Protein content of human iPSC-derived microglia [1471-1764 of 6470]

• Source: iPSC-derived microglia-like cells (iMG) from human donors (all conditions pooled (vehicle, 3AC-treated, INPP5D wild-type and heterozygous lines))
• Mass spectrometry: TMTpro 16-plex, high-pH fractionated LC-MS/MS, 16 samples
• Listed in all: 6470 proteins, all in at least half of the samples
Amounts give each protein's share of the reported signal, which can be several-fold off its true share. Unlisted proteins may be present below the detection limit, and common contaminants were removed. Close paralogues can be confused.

| rank | gene | accession | description | abundance (%) |
| --- | --- | --- | --- | --- |
| 1471 | BRD4 | O60885 | Bromodomain-containing protein 4 | 0.018 |
| 1472 | NDUFS3 | O75489 | NADH dehydrogenase [ubiquinone] iron-sulfur protein 3, mitochondrial | 0.018 |
| 1473 | RPL19 | P84098 | Large ribosomal subunit protein eL19 | 0.018 |
| 1474 | COPE | O14579 | Coatomer subunit epsilon | 0.018 |
| 1475 | SNRPA1 | P09661 | U2 small nuclear ribonucleoprotein A' | 0.018 |
| 1476 | ILVBL | A1L0T0 | 2-hydroxyacyl-CoA lyase 2 | 0.018 |
| 1477 | PPT1 | A0A286YFF7 | Palmitoyl-protein thioesterase 1 | 0.018 |
| 1478 | FKBP5 | Q13451 | Peptidyl-prolyl cis-trans isomerase FKBP5 | 0.018 |
| 1479 | BDH1 | Q02338 | D-beta-hydroxybutyrate dehydrogenase, mitochondrial | 0.018 |
| 1480 | ITPA | Q9BY32 | Inosine triphosphate pyrophosphatase | 0.018 |
| 1481 | CSNK2B | P67870 | Casein kinase II subunit beta | 0.018 |
| 1482 | GNB1 | P62873 | Guanine nucleotide-binding protein G(I)/G(S)/G(T) subunit beta-1 | 0.018 |
| 1483 | SRSF7 | Q16629 | Serine/arginine-rich splicing factor 7 | 0.018 |
| 1484 | ADPRH | P54922 | ADP-ribosylhydrolase ARH1 | 0.018 |
| 1485 | MAP4K4 | E7EN19 | Mitogen-activated protein kinase kinase kinase kinase 4 | 0.017 |
| 1486 | DHX30 | Q7L2E3 | ATP-dependent RNA helicase DHX30 | 0.017 |
| 1487 | SEC24D | O94855 | Protein transport protein Sec24D | 0.017 |
| 1488 | GPRIN3 | Q6ZVF9 | G protein-regulated inducer of neurite outgrowth 3 | 0.017 |
| 1489 | VPS36 | Q86VN1 | Vacuolar protein-sorting-associated protein 36 | 0.017 |
| 1490 | NDUFA10 | O95299 | NADH dehydrogenase [ubiquinone] 1 alpha subcomplex subunit 10, mitochondrial | 0.017 |
| 1491 | COX6C | P09669 | Cytochrome c oxidase subunit 6C | 0.017 |
| 1492 | MECP2 | P51608 | Methyl-CpG-binding protein 2 | 0.017 |
| 1493 | TUBGCP3 | Q96CW5 | Gamma-tubulin complex component 3 | 0.017 |
| 1494 | USP10 | Q14694 | Ubiquitin carboxyl-terminal hydrolase 10 | 0.017 |
| 1495 | EIF4B | E7EX17 | Eukaryotic translation initiation factor 4B | 0.017 |
| 1496 | ILKAP | Q9H0C8 | Integrin-linked kinase-associated serine/threonine phosphatase 2C | 0.017 |
| 1497 | SCCPDH | Q8NBX0 | Saccharopine dehydrogenase-like oxidoreductase | 0.017 |
| 1498 | UAP1L1 | Q3KQV9 | UDP-N-acetylhexosamine pyrophosphorylase-like protein 1 | 0.017 |
| 1499 | BLOC1S5-TXNDC5 | Q86UY0 | TXNDC5 protein | 0.017 |
| 1500 | HMGB1 | P09429 | High mobility group protein B1 | 0.017 |
| 1501 | THOC2 | Q8NI27 | THO complex subunit 2 | 0.017 |
| 1502 | ARL6IP5 | O75915 | PRA1 family protein 3 | 0.017 |
| 1503 | PRKAA1 | Q13131 | 5'-AMP-activated protein kinase catalytic subunit alpha-1 | 0.017 |
| 1504 | MSH2 | P43246 | DNA mismatch repair protein Msh2 | 0.017 |
| 1505 | DOK2 | O60496 | Docking protein 2 | 0.017 |
| 1506 | GALM | Q96C23 | Galactose mutarotase | 0.017 |
| 1507 | ZC3H15 | Q8WU90 | Zinc finger CCCH domain-containing protein 15 | 0.017 |
| 1508 | PCCA | P05165 | Propionyl-CoA carboxylase alpha chain, mitochondrial | 0.017 |
| 1509 | ATRX | P46100 | Transcriptional regulator ATRX | 0.017 |
| 1510 | ABCF2 | Q9UG63 | ATP-binding cassette sub-family F member 2 | 0.017 |
| 1511 | ANO6 | Q4KMQ2 | Anoctamin-6 | 0.017 |
| 1512 | TNFAIP8 | O95379 | Tumor necrosis factor alpha-induced protein 8 | 0.017 |
| 1513 | ACTL6A | O96019 | Actin-like protein 6A | 0.017 |
| 1514 | P4HA1 | P13674 | Prolyl 4-hydroxylase subunit alpha-1 | 0.017 |
| 1515 | UBE3A | Q05086 | Ubiquitin-protein ligase E3A | 0.017 |
| 1516 | DAZAP1 | Q96EP5 | DAZ-associated protein 1 | 0.017 |
| 1517 | PMPCB | O75439 | Mitochondrial-processing peptidase subunit beta | 0.017 |
| 1518 | NDUFA9 | Q16795 | NADH dehydrogenase [ubiquinone] 1 alpha subcomplex subunit 9, mitochondrial | 0.017 |
| 1519 | IK | Q13123 | Protein Red | 0.017 |
| 1520 | RAB24 | Q969Q5 | Ras-related protein Rab-24 | 0.017 |
| 1521 | DNAJC9 | Q8WXX5 | DnaJ homolog subfamily C member 9 | 0.017 |
| 1522 | RAD23A | P54725 | UV excision repair protein RAD23 homolog A | 0.017 |
| 1523 | ABI1 | Q8IZP0 | Abl interactor 1 | 0.017 |
| 1524 | FARSA | K7ER00 | Phenylalanine--tRNA ligase alpha subunit | 0.017 |
| 1525 | NDRG1 | Q92597 | Protein NDRG1 | 0.017 |
| 1526 | HAT1 | O14929 | Histone acetyltransferase type B catalytic subunit | 0.017 |
| 1527 | ALDH4A1 | P30038 | Delta-1-pyrroline-5-carboxylate dehydrogenase, mitochondrial | 0.017 |
| 1528 | VCPIP1 | Q96JH7 | Deubiquitinating protein VCPIP1 | 0.017 |
| 1529 | PDPR | Q8NCN5 | Pyruvate dehydrogenase phosphatase regulatory subunit, mitochondrial | 0.017 |
| 1530 | CHCHD3 | C9JRZ6 | MICOS complex subunit | 0.017 |
| 1531 | NUP210 | Q8TEM1 | Nuclear pore membrane glycoprotein 210 | 0.017 |
| 1532 | PSMB3 | A0A087WUL2 | Proteasome subunit beta type-3 | 0.017 |
| 1533 | FUT8 | Q9BYC5 | Alpha-(1,6)-fucosyltransferase | 0.017 |
| 1534 | PPP3R1 | F6U1T9 | Calcineurin subunit B type 1 | 0.017 |
| 1535 | CTSL | P07711 | Procathepsin L | 0.017 |
| 1536 | ABHD10 | Q9NUJ1 | Palmitoyl-protein thioesterase ABHD10, mitochondrial | 0.017 |
| 1537 | PLA2G4A | P47712 | Cytosolic phospholipase A2 | 0.017 |
| 1538 | PNPT1 | Q8TCS8 | Polyribonucleotide nucleotidyltransferase 1, mitochondrial | 0.017 |
| 1539 | MAGOH | P61326 | Protein mago nashi homolog | 0.017 |
| 1540 | ATP5F1D | P30049 | ATP synthase F(1) complex subunit delta, mitochondrial | 0.017 |
| 1541 | TJP1 | A0A087X0K9 | Tight junction protein ZO-1 | 0.017 |
| 1542 | SACS | Q9NZJ4 | Sacsin | 0.017 |
| 1543 | HLA-DPA1 | P20036 | HLA class II histocompatibility antigen, DP alpha 1 chain | 0.017 |
| 1544 | SMC4 | Q9NTJ3 | Structural maintenance of chromosomes protein 4 | 0.017 |
| 1545 | RPS6KA4 | O75676 | Ribosomal protein S6 kinase alpha-4 | 0.017 |
| 1546 | RNF40 | O75150 | E3 ubiquitin-protein ligase BRE1B | 0.017 |
| 1547 | SBF1 | O95248 | Myotubularin-related protein 5 | 0.017 |
| 1548 | DST | F6QMI7 | Dystonin | 0.017 |
| 1549 | FUBP3 | Q96I24 | Far upstream element-binding protein 3 | 0.017 |
| 1550 | UBE2M | P61081 | NEDD8-conjugating enzyme Ubc12 | 0.017 |
| 1551 | CC2D1A | Q6P1N0 | Coiled-coil and C2 domain-containing protein 1A | 0.017 |
| 1552 | TXNL1 | K7ER96 | Thioredoxin-like protein 1 | 0.017 |
| 1553 | EIF3M | Q7L2H7 | Eukaryotic translation initiation factor 3 subunit M | 0.017 |
| 1554 | DYNLL1 | P63167 | Dynein light chain 1, cytoplasmic | 0.017 |
| 1555 | TECR | Q9NZ01 | Very-long-chain enoyl-CoA reductase | 0.017 |
| 1556 | NAAA | Q02083 | N-acylethanolamine-hydrolyzing acid amidase | 0.017 |
| 1557 | RAPH1 | Q70E73 | Ras-associated and pleckstrin homology domains-containing protein 1 | 0.017 |
| 1558 | NIPSNAP2 | O75323 | Protein NipSnap homolog 2 | 0.017 |
| 1559 | HNRNPDL | O14979 | Heterogeneous nuclear ribonucleoprotein D-like | 0.017 |
| 1560 | PRPF31 | E7EVX8 | U4/U6 small nuclear ribonucleoprotein Prp31 | 0.017 |
| 1561 | HPS3 | Q969F9 | BLOC-2 complex member HPS3 | 0.017 |
| 1562 | ACOX1 | Q15067 | Peroxisomal acyl-coenzyme A oxidase 1 | 0.017 |
| 1563 | NDUFB5 | O43674 | NADH dehydrogenase [ubiquinone] 1 beta subcomplex subunit 5, mitochondrial | 0.017 |
| 1564 | LYPLA2 | O95372 | Acyl-protein thioesterase 2 | 0.017 |
| 1565 | YTHDC2 | Q9H6S0 | 3'-5' RNA helicase YTHDC2 | 0.016 |
| 1566 | BLMH | Q13867 | Bleomycin hydrolase | 0.016 |
| 1567 | SNX27 | Q96L92 | Sorting nexin-27 | 0.016 |
| 1568 | NCK1 | P16333 | SH2/SH3 adapter protein NCK1 | 0.016 |
| 1569 | RAB5A | P20339 | Ras-related protein Rab-5A | 0.016 |
| 1570 | GABARAPL2 | P60520 | Gamma-aminobutyric acid receptor-associated protein-like 2 | 0.016 |
| 1571 | STAT2 | P52630 | Signal transducer and activator of transcription 2 | 0.016 |
| 1572 | CRLF3 | Q8IUI8 | Cytokine receptor-like factor 3 | 0.016 |
| 1573 | SCYL1 | Q96KG9 | N-terminal kinase-like protein | 0.016 |
| 1574 | REL | Q04864 | Proto-oncogene c-Rel | 0.016 |
| 1575 | ARFGAP2 | A0A0D9SF70 | ADP-ribosylation factor GTPase-activating protein 2 | 0.016 |
| 1576 | CA2 | P00918 | Carbonic anhydrase 2 | 0.016 |
| 1577 | PRPSAP1 | Q14558 | Phosphoribosyl pyrophosphate synthase-associated protein 1 | 0.016 |
| 1578 | UROD | P06132 | Uroporphyrinogen decarboxylase | 0.016 |
| 1579 | DMXL1 | F5H269 | DmX-like protein 1 | 0.016 |
| 1580 | CEP170 | Q5SW79 | Centrosomal protein of 170 kDa | 0.016 |
| 1581 | IRF8 | Q02556 | Interferon regulatory factor 8 | 0.016 |
| 1582 | PBDC1 | Q9BVG4 | Protein PBDC1 | 0.016 |
| 1583 | NRAS | P01111 | GTPase NRas | 0.016 |
| 1584 | ATP5MG | O75964 | ATP synthase F(0) complex subunit g, mitochondrial | 0.016 |
| 1585 | RAB9A | P51151 | Ras-related protein Rab-9A | 0.016 |
| 1586 | RGS10 | O43665 | Regulator of G-protein signaling 10 | 0.016 |
| 1587 | ELOB | Q15370 | Elongin-B | 0.016 |
| 1588 | AIMP2 | Q13155 | Aminoacyl tRNA synthase complex-interacting multifunctional protein 2 | 0.016 |
| 1589 | RBM12 | Q9NTZ6 | RNA-binding protein 12 | 0.016 |
| 1590 | RPA2 | P15927 | Replication protein A 32 kDa subunit | 0.016 |
| 1591 | CLPB | Q9H078 | Mitochondrial disaggregase | 0.016 |
| 1592 | DGLUCY | H0YB09 | D-glutamate cyclase, mitochondrial | 0.016 |
| 1593 | PMVK | Q15126 | Phosphomevalonate kinase | 0.016 |
| 1594 | GIGYF2 | I1E4Y6 | GRB10-interacting GYF protein 2 | 0.016 |
| 1595 | NQO2 | P16083 | Ribosyldihydronicotinamide dehydrogenase [quinone] | 0.016 |
| 1596 | ETF1 | P62495 | Eukaryotic peptide chain release factor subunit 1 | 0.016 |
| 1597 | PPP2R5D | Q14738 | Serine/threonine-protein phosphatase 2A 56 kDa regulatory subunit delta isoform | 0.016 |
| 1598 | RIPK1 | Q13546 | Receptor-interacting serine/threonine-protein kinase 1 | 0.016 |
| 1599 | DIDO1 | Q9BTC0 | Death-inducer obliterator 1 | 0.016 |
| 1600 | TRAPPC8 | J3QQJ5 | Trafficking protein particle complex subunit 8 | 0.016 |
| 1601 | DENND4C | Q5VZ89 | DENN domain-containing protein 4C | 0.016 |
| 1602 | ZMPSTE24 | O75844 | CAAX prenyl protease 1 homolog | 0.016 |
| 1603 | IMPA1 | P29218 | Inositol monophosphatase 1 | 0.016 |
| 1604 | STRN | O43815 | Striatin | 0.016 |
| 1605 | ALCAM | Q13740 | CD166 antigen | 0.016 |
| 1606 | TKFC | Q3LXA3 | Triokinase/FMN cyclase | 0.016 |
| 1607 | ESD | P10768 | S-formylglutathione hydrolase | 0.016 |
| 1608 | DYNC1I2 | Q13409 | Cytoplasmic dynein 1 intermediate chain 2 | 0.016 |
| 1609 | COPS5 | Q92905 | COP9 signalosome complex subunit 5 | 0.016 |
| 1610 | LRRC8C | Q8TDW0 | Volume-regulated anion channel subunit LRRC8C | 0.016 |
| 1611 | MPST | P25325 | 3-mercaptopyruvate sulfurtransferase | 0.016 |
| 1612 | PDCD10 | C9JND6 | Programmed cell death protein 10 | 0.016 |
| 1613 | PPA1 | Q15181 | Inorganic pyrophosphatase | 0.016 |
| 1614 | USP4 | Q13107 | Ubiquitin carboxyl-terminal hydrolase 4 | 0.016 |
| 1615 | VAT1 | Q99536 | Synaptic vesicle membrane protein VAT-1 homolog | 0.016 |
| 1616 | PAPSS1 | O43252 | Bifunctional 3'-phosphoadenosine 5'-phosphosulfate synthase 1 | 0.016 |
| 1617 | KPNA1 | P52294 | Importin subunit alpha-5 | 0.016 |
| 1618 | ARF6 | P62330 | ADP-ribosylation factor 6 | 0.016 |
| 1619 | FES | P07332 | Tyrosine-protein kinase Fes/Fps | 0.016 |
| 1620 | SNX18 | Q96RF0 | Sorting nexin-18 | 0.016 |
| 1621 | MYO1E | Q12965 | Unconventional myosin-Ie | 0.016 |
| 1622 | SRP14 | P37108 | Signal recognition particle 14 kDa protein | 0.016 |
| 1623 | FUS | P35637 | RNA-binding protein FUS | 0.016 |
| 1624 | TRMT10C | Q7L0Y3 | tRNA methyltransferase 10 homolog C | 0.016 |
| 1625 | WDR81 | Q562E7 | WD repeat-containing protein 81 | 0.016 |
| 1626 | HSPA4L | O95757 | Heat shock 70 kDa protein 4L | 0.016 |
| 1627 | M6PR | P20645 | Cation-dependent mannose-6-phosphate receptor | 0.016 |
| 1628 | TMED2 | Q15363 | Transmembrane emp24 domain-containing protein 2 | 0.016 |
| 1629 | CRNKL1 | Q9BZJ0 | Crooked neck-like protein 1 | 0.016 |
| 1630 | GPAT3 | Q53EU6 | Glycerol-3-phosphate acyltransferase 3 | 0.016 |
| 1631 | POR | P16435 | NADPH--cytochrome P450 reductase | 0.016 |
| 1632 | UCHL5 | Q5LJA5 | Ubiquitin carboxyl-terminal hydrolase | 0.016 |
| 1633 | RPL27 | K7ELC7 | 60S ribosomal protein L27 | 0.016 |
| 1634 | PARP9 | Q8IXQ6 | Protein mono-ADP-ribosyltransferase PARP9 | 0.016 |
| 1635 | NUP160 | Q12769 | Nuclear pore complex protein Nup160 | 0.016 |
| 1636 | SUPT6H | Q7KZ85 | Transcription elongation factor SPT6 | 0.016 |
| 1637 | COPS3 | Q9UNS2 | COP9 signalosome complex subunit 3 | 0.016 |
| 1638 | NLN | Q9BYT8 | Neurolysin, mitochondrial | 0.016 |
| 1639 | CUX1 | P39880 | Homeobox protein cut-like 1 | 0.016 |
| 1640 | GPS1 | Q13098 | COP9 signalosome complex subunit 1 | 0.016 |
| 1641 | RASA2 | A0A0A0MSJ9 | Ras GTPase-activating protein 2 | 0.016 |
| 1642 | TMEM214 | Q6NUQ4 | Transmembrane protein 214 | 0.016 |
| 1643 | PIK3C3 | A0A1W2PS05 | Phosphatidylinositol 3-kinase catalytic subunit type 3 | 0.016 |
| 1644 | INTS1 | Q8N201 | Integrator complex subunit 1 | 0.016 |
| 1645 | COPG2 | Q9UBF2 | Coatomer subunit gamma-2 | 0.016 |
| 1646 | U2SURP | E7ET15 | U2 snRNP-associated SURP motif-containing protein | 0.016 |
| 1647 | RAB31 | Q13636 | Ras-related protein Rab-31 | 0.016 |
| 1648 | SLC16A1 | P53985 | Monocarboxylate transporter 1 | 0.016 |
| 1649 | PIK3CD | F8W9P4 | Phosphatidylinositol 4,5-bisphosphate 3-kinase catalytic subunit | 0.015 |
| 1650 | ATP1B1 | P05026 | Sodium/potassium-transporting ATPase subunit beta-1 | 0.015 |
| 1651 | USP8 | P40818 | Ubiquitin carboxyl-terminal hydrolase 8 | 0.015 |
| 1652 | TNFAIP2 | Q03169 | Tumor necrosis factor alpha-induced protein 2 | 0.015 |
| 1653 | RPS6 | P62753 | Small ribosomal subunit protein eS6 | 0.015 |
| 1654 | IGF2BP3 | O00425 | Insulin-like growth factor 2 mRNA-binding protein 3 | 0.015 |
| 1655 | EIF2A | Q9BY44 | Eukaryotic translation initiation factor 2A | 0.015 |
| 1656 | U2AF1 | P0DN76 | Splicing factor U2AF 35 kDa subunit-like protein | 0.015 |
| 1657 | PDHX | O00330 | Pyruvate dehydrogenase protein X component, mitochondrial | 0.015 |
| 1658 | HMGN5 | P82970 | High mobility group nucleosome-binding domain-containing protein 5 | 0.015 |
| 1659 | SKIC8 | Q9GZS3 | Superkiller complex protein 8 | 0.015 |
| 1660 | ATP5MF | C9JU26 | ATP synthase subunit f, mitochondrial | 0.015 |
| 1661 | FEN1 | P39748 | Flap endonuclease 1 | 0.015 |
| 1662 | RNF20 | Q5VTR2 | E3 ubiquitin-protein ligase BRE1A | 0.015 |
| 1663 | NENF | Q9UMX5 | Neudesin | 0.015 |
| 1664 | SCRIB | A0A0G2JNZ2 | Protein scribble homolog | 0.015 |
| 1665 | WDR11 | Q9BZH6 | WD repeat-containing protein 11 | 0.015 |
| 1666 | CCDC124 | Q96CT7 | Coiled-coil domain-containing protein 124 | 0.015 |
| 1667 | MIF | P14174 | Macrophage migration inhibitory factor | 0.015 |
| 1668 | AK3 | Q9UIJ7 | GTP:AMP phosphotransferase AK3, mitochondrial | 0.015 |
| 1669 | TRIM21 | P19474 | E3 ubiquitin-protein ligase TRIM21 | 0.015 |
| 1670 | FBL | P22087 | rRNA 2'-O-methyltransferase fibrillarin | 0.015 |
| 1671 | NOC2L | Q9Y3T9 | Nucleolar complex protein 2 homolog | 0.015 |
| 1672 | GBF1 | Q92538 | Golgi-specific brefeldin A-resistance guanine nucleotide exchange factor 1 | 0.015 |
| 1673 | ABCC1 | P33527 | Multidrug resistance-associated protein 1 | 0.015 |
| 1674 | FAM98B | Q52LJ0 | Protein FAM98B | 0.015 |
| 1675 | PPCS | Q9HAB8 | Phosphopantothenate--cysteine ligase | 0.015 |
| 1676 | GTF2F2 | P13984 | General transcription factor IIF subunit 2 | 0.015 |
| 1677 | CYBA | P13498 | Cytochrome b-245 light chain | 0.015 |
| 1678 | TARDBP | Q13148 | TAR DNA-binding protein 43 | 0.015 |
| 1679 | COX5A | H3BNX8 | Cytochrome c oxidase subunit 5A, mitochondrial | 0.015 |
| 1680 | NPL | Q9BXD5 | N-acetylneuraminate lyase | 0.015 |
| 1681 | KPNA2 | P52292 | Importin subunit alpha-1 | 0.015 |
| 1682 | OTULINL | Q9NUU6 | Inactive ubiquitin thioesterase OTULINL | 0.015 |
| 1683 | ERBIN | Q96RT1 | Erbin | 0.015 |
| 1684 | COPS2 | P61201 | COP9 signalosome complex subunit 2 | 0.015 |
| 1685 | NCBP1 | Q09161 | Nuclear cap-binding protein subunit 1 | 0.015 |
| 1686 | CDK1 | P06493 | Cyclin-dependent kinase 1 | 0.015 |
| 1687 | NAPG | Q99747 | Gamma-soluble NSF attachment protein | 0.015 |
| 1688 | EFL1 | Q7Z2Z2 | Elongation factor-like GTPase 1 | 0.015 |
| 1689 | KIF2A | O00139 | Kinesin-like protein KIF2A | 0.015 |
| 1690 | ARHGAP35 | Q9NRY4 | Rho GTPase-activating protein 35 | 0.015 |
| 1691 | ROCK2 | O75116 | Rho-associated protein kinase 2 | 0.015 |
| 1692 | GMPR2 | F8WAN9 | GMP reductase | 0.015 |
| 1693 | MBNL1 | A0A0A0MQX8 | Muscleblind-like protein 1 | 0.015 |
| 1694 | ACADS | P16219 | Short-chain specific acyl-CoA dehydrogenase, mitochondrial | 0.015 |
| 1695 | ATG7 | O95352 | Ubiquitin-like modifier-activating enzyme ATG7 | 0.015 |
| 1696 | SH3BGRL3 | Q5T123 | SH3 domain-binding glutamic acid-rich-like protein 3 | 0.015 |
| 1697 | COX5B | P10606 | Cytochrome c oxidase subunit 5B, mitochondrial | 0.015 |
| 1698 | PFDN1 | E5RGS4 | Prefoldin subunit 1 | 0.015 |
| 1699 | APPL2 | Q8NEU8 | DCC-interacting protein 13-beta | 0.015 |
| 1700 | SORL1 | Q92673 | Sortilin-related receptor | 0.015 |
| 1701 | CCDC93 | F8W9X7 | Coiled-coil domain-containing protein 93 | 0.015 |
| 1702 | TBC1D1 | Q86TI0 | TBC1 domain family member 1 | 0.015 |
| 1703 | PRCP | P42785 | Lysosomal Pro-X carboxypeptidase | 0.015 |
| 1704 | ATG3 | Q9NT62 | Ubiquitin-like-conjugating enzyme ATG3 | 0.015 |
| 1705 | GLUL | A0A2R8YDT1 | Glutamine synthetase | 0.015 |
| 1706 | INS | P01308 | Insulin | 0.015 |
| 1707 | FNTA | P49354 | Protein farnesyltransferase/geranylgeranyltransferase type-1 subunit alpha | 0.015 |
| 1708 | NUP88 | Q99567 | Nuclear pore complex protein Nup88 | 0.015 |
| 1709 | HMGCS1 | Q01581 | Hydroxymethylglutaryl-CoA synthase, cytoplasmic | 0.015 |
| 1710 | HIBCH | Q6NVY1 | 3-hydroxyisobutyryl-CoA hydrolase, mitochondrial | 0.015 |
| 1711 | BTAF1 | A0A0A0MTH9 | TATA-binding protein-associated factor 172 | 0.015 |
| 1712 | SPTLC2 | O15270 | Serine palmitoyltransferase 2 | 0.015 |
| 1713 | DDI2 | Q5TDH0 | Protein DDI1 homolog 2 | 0.015 |
| 1714 | GRAMD4 | Q6IC98 | GRAM domain-containing protein 4 | 0.015 |
| 1715 | NT5DC2 | Q9H857 | 5'-nucleotidase domain-containing protein 2 | 0.015 |
| 1716 | STAU1 | O95793 | Double-stranded RNA-binding protein Staufen homolog 1 | 0.015 |
| 1717 | ADPGK | Q9BRR6 | ADP-dependent glucokinase | 0.015 |
| 1718 | ACOT7 | O00154 | Cytosolic acyl coenzyme A thioester hydrolase | 0.015 |
| 1719 | YBX1 | H0Y449 | Y-box-binding protein 1 | 0.015 |
| 1720 | SLC25A13 | Q9UJS0 | Electrogenic aspartate/glutamate antiporter SLC25A13, mitochondrial | 0.015 |
| 1721 | ARL1 | F8VYN9 | ADP-ribosylation factor-like protein 1 | 0.015 |
| 1722 | SEPTIN10 | Q9P0V9 | Septin-10 | 0.015 |
| 1723 | VAPB | O95292 | Vesicle-associated membrane protein-associated protein B/C | 0.015 |
| 1724 | RB1 | P06400 | Retinoblastoma-associated protein | 0.015 |
| 1725 | LRRC40 | Q9H9A6 | Leucine-rich repeat-containing protein 40 | 0.015 |
| 1726 | CUL4A | Q13619 | Cullin-4A | 0.015 |
| 1727 | CREBBP | Q92793 | CREB-binding protein | 0.015 |
| 1728 | CPOX | P36551 | Oxygen-dependent coproporphyrinogen-III oxidase, mitochondrial | 0.015 |
| 1729 | PPP6R3 | H7BXH2 | Serine/threonine-protein phosphatase 6 regulatory subunit 3 | 0.015 |
| 1730 | SLC25A20 | C9JPE1 | Mitochondrial carnitine/acylcarnitine carrier protein | 0.015 |
| 1731 | RPL29 | A0A024R326 | 60S ribosomal protein L29 | 0.015 |
| 1732 | ADNP | Q9H2P0 | Activity-dependent neuroprotector homeobox protein | 0.015 |
| 1733 | SPG21 | Q9NZD8 | Maspardin | 0.015 |
| 1734 | FMNL2 | Q96PY5 | Formin-like protein 2 | 0.015 |
| 1735 | SH3GL1 | Q99961 | Endophilin-A2 | 0.015 |
| 1736 | SNAP29 | O95721 | Synaptosomal-associated protein 29 | 0.015 |
| 1737 | PCBP2 | F8VZX2 | Poly(rC)-binding protein 2 | 0.015 |
| 1738 | PTCD3 | Q96EY7 | Small ribosomal subunit protein mS39 | 0.015 |
| 1739 | UCHL3 | P15374 | Ubiquitin carboxyl-terminal hydrolase isozyme L3 | 0.015 |
| 1740 | PCYOX1L | Q8NBM8 | Prenylcysteine oxidase 1-like | 0.015 |
| 1741 | HMOX1 | P09601 | Heme oxygenase 1 | 0.015 |
| 1742 | DHX36 | Q9H2U1 | ATP-dependent DNA/RNA helicase DHX36 | 0.015 |
| 1743 | TXNDC12 | O95881 | Thioredoxin domain-containing protein 12 | 0.015 |
| 1744 | RBM17 | Q96I25 | Splicing factor 45 | 0.015 |
| 1745 | CLIC4 | Q9Y696 | Chloride intracellular channel protein 4 | 0.015 |
| 1746 | GTF3C1 | Q12789 | General transcription factor 3C polypeptide 1 | 0.015 |
| 1747 | MTMR6 | Q9Y217 | Phosphatidylinositol-3,5-bisphosphate 3-phosphatase MTMR6 | 0.015 |
| 1748 | WBP2 | Q969T9 | WW domain-binding protein 2 | 0.015 |
| 1749 | PPP4R3A | Q6IN85 | Serine/threonine-protein phosphatase 4 regulatory subunit 3A | 0.015 |
| 1750 | METAP2 | F8VQZ7 | Methionine aminopeptidase 2 | 0.015 |
| 1751 | FGD2 | Q7Z6J4 | FYVE, RhoGEF and PH domain-containing protein 2 | 0.015 |
| 1752 | MRPS9 | P82933 | Small ribosomal subunit protein uS9m | 0.015 |
| 1753 | EIF2B1 | Q14232 | Translation initiation factor eIF2B subunit alpha | 0.015 |
| 1754 | SIN3A | Q96ST3 | Paired amphipathic helix protein Sin3a | 0.015 |
| 1755 | CLTA | P09496 | Clathrin light chain A | 0.015 |
| 1756 | VAMP7 | P51809 | Vesicle-associated membrane protein 7 | 0.015 |
| 1757 | CERT1 | A0A2R8YEK8 | Ceramide transporter 1 | 0.015 |
| 1758 | CLN5 | O75503 | Bis(monoacylglycero)phosphate synthase CLN5 | 0.015 |
| 1759 | MAPK3 | P27361 | Mitogen-activated protein kinase 3 | 0.014 |
| 1760 | FNDC3A | Q9Y2H6 | Fibronectin type-III domain-containing protein 3A | 0.014 |
| 1761 | METTL7A | H0YI09 | Methyltransferase-like protein 7A | 0.014 |
| 1762 | MSH6 | P52701 | DNA mismatch repair protein Msh6 | 0.014 |
| 1763 | STK24 | Q9Y6E0 | Serine/threonine-protein kinase 24 | 0.014 |
| 1764 | FCER1A | P12319 | High affinity immunoglobulin epsilon receptor subunit alpha | 0.014 |